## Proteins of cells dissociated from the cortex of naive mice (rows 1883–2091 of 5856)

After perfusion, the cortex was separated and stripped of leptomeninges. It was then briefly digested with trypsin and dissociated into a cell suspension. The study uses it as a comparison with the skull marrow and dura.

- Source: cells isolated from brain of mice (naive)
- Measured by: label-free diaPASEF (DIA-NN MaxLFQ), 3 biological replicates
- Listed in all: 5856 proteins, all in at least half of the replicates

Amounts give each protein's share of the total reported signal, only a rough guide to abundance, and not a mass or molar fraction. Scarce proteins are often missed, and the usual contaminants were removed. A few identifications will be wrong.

- Baalc	71 ppm
- Znf106	71 ppm
- Rps5	71 ppm
- Timm10b	71 ppm
- Gnl1	71 ppm
- Ank1	71 ppm
- Lamp5	71 ppm
- Rps28	71 ppm
- Cul5	70 ppm
- Gabpb1	70 ppm
- Fgfr1op2	70 ppm
- Mccc1	70 ppm
- Purb	70 ppm
- Ide	70 ppm
- Cd101	70 ppm
- Magi2	70 ppm
- Vamp1	70 ppm
- Gria1	70 ppm
- Nploc4	70 ppm
- Tenm4	70 ppm
- Hnrnpa3	70 ppm
- Kcnc2	70 ppm
- Pgam5	70 ppm
- Cand2	70 ppm
- Wdr13	70 ppm
- Wnk3	70 ppm
- Pepd	70 ppm
- Aldh1a1	69 ppm
- Trip13	69 ppm, seen in 2 of 3
- Lcp1	69 ppm
- Ptprj	69 ppm
- Acsf2	69 ppm
- Tnpo3	69 ppm
- Brsk2	69 ppm
- Exoc1	69 ppm
- Stxbp5l	69 ppm
- Nde1/Ndel1	69 ppm
- Ociad2	69 ppm
- Rpl24	69 ppm
- Eif5	69 ppm
- Ap1s1	69 ppm
- Nckipsd	69 ppm
- Atg7	69 ppm
- Mix23	69 ppm
- Dynlrb1	69 ppm
- Cacna1e	69 ppm
- Tmpo	69 ppm
- Cops5	69 ppm
- Sar1b	69 ppm
- Rab2b	69 ppm
- Fam241b	69 ppm
- Isca2	69 ppm
- Acyp2	69 ppm
- U2surp	69 ppm
- Itga4	69 ppm
- Rps14	69 ppm
- Oas3	69 ppm
- Arfgap2	69 ppm
- Atp6v1g2	68 ppm
- Sf3b2	68 ppm
- Dync1li2	68 ppm
- Arpp19	68 ppm
- Isyna1	68 ppm
- Cacnb3	68 ppm
- Vma21	68 ppm
- Scn3b	68 ppm
- Lsm7	68 ppm
- Syt3	68 ppm
- Klc2	68 ppm
- Dlgap4	68 ppm
- Cntn2	68 ppm
- Ptprs	68 ppm
- Csl	68 ppm
- Nedd8	68 ppm
- Pmpca	68 ppm
- Ubxn6	67 ppm
- Lypla1	67 ppm
- Farp1	67 ppm
- Gmps	67 ppm
- Gak	67 ppm
- Cops3	67 ppm
- Snx27	67 ppm
- Pak2	67 ppm
- Trip12	67 ppm
- Pnp	67 ppm
- Enoph1	67 ppm
- Necap2	67 ppm
- Svip	67 ppm
- Atcay	67 ppm
- Csnk1a1	67 ppm
- Slc25a1	67 ppm
- Tpm4	67 ppm
- Rasgrf1	67 ppm
- Arhgap15	66 ppm, seen in 2 of 3
- Adgrl1	66 ppm
- Fpgs	66 ppm
- Mtmr10	66 ppm
- Ensa	66 ppm
- Asns	66 ppm
- Pfdn1	66 ppm
- Maged2	66 ppm
- Tsn	66 ppm
- Tomm5	66 ppm
- Sacm1l	66 ppm
- Aifm3	66 ppm
- Rab8b	66 ppm
- Csnk1g2/Csnk1g3	66 ppm
- Psmd7	66 ppm
- Mat2a	66 ppm
- Pkia	66 ppm
- Apoh	66 ppm
- Adgrb1	66 ppm
- Sh3kbp1	66 ppm
- Dagla	66 ppm
- Clint1	66 ppm
- Xpo7	66 ppm
- Tacc1	66 ppm
- Hk2	66 ppm, seen in 2 of 3
- Ribc2	66 ppm
- Thop1	66 ppm
- Arf5	65 ppm
- Vps4a	65 ppm
- Capns1	65 ppm
- Ddx39a/Ddx39b	65 ppm
- Lactb	65 ppm
- Tomm22	65 ppm
- Ifit1bl2	65 ppm
- Pcbp3/Pcbp1/Pcbp2	65 ppm
- Gss	65 ppm
- Snu13	65 ppm
- Rpn2	65 ppm
- Adgrb3	65 ppm
- Uvrag	65 ppm
- Kcnip4	65 ppm
- Slc25a31	65 ppm
- Fbxl16	65 ppm
- Eif4g1	65 ppm
- Arhgap23	65 ppm
- Arhgap32	65 ppm
- Ndel1	64 ppm
- Shmt2	64 ppm
- Clasp2	64 ppm
- Abcg2	64 ppm
- Gabra3	64 ppm
- Timm50	64 ppm
- Bcas1	64 ppm
- Dnm2	64 ppm
- Cat	64 ppm
- Slc4a8	64 ppm
- Rab23	64 ppm
- Ssr4	64 ppm
- Hdhd3	64 ppm
- Mtrr	64 ppm, seen in 2 of 3
- Mcu	64 ppm
- Pitpnc1	64 ppm
- Cbr3	64 ppm
- Sec23a	64 ppm
- Smim20	64 ppm
- Rabggta	64 ppm
- Tra2b	64 ppm
- Nipsnap3b	64 ppm
- Rap1b	64 ppm
- Osbp	64 ppm
- Mtmr1	63 ppm
- Pcyt2	63 ppm
- Lgsn	63 ppm, seen in 2 of 3
- Usp15	63 ppm
- Col6a1	63 ppm
- Adhfe1	63 ppm
- Bpifb1	63 ppm
- Cdip1	63 ppm
- Eif3d	63 ppm
- Trim3	63 ppm
- Gabrb1	63 ppm
- Bnip3l	63 ppm
- Prpsap2	63 ppm
- Fmnl1	63 ppm
- Cdc42bpg	63 ppm
- Vtn	63 ppm
- Eprs1	63 ppm
- Nucb1	63 ppm
- Hnrnpr	63 ppm
- Adprh	63 ppm
- Psmd12	63 ppm
- Ptgr3	63 ppm
- Gpc1	62 ppm
- Bltp2	62 ppm
- Pklr	62 ppm, seen in 2 of 3
- Avl9	62 ppm
- Wnk2	62 ppm
- Plaa	62 ppm
- Grm7	62 ppm
- Srsf1	62 ppm
- Rpl23a	62 ppm
- Ppp1r12a	62 ppm
- Arfip2	62 ppm
- Diaph1	62 ppm
- Ildr2	62 ppm
- Prdm10	62 ppm, seen in 2 of 3
- Slc22a23	62 ppm
- Kcna3	62 ppm
- Exoc8	62 ppm
- Drg2	62 ppm
- Bmpr2	62 ppm
- Eif3c	62 ppm
- Gstm3	62 ppm
- Psph	62 ppm
- Copa	62 ppm
- Nampt	62 ppm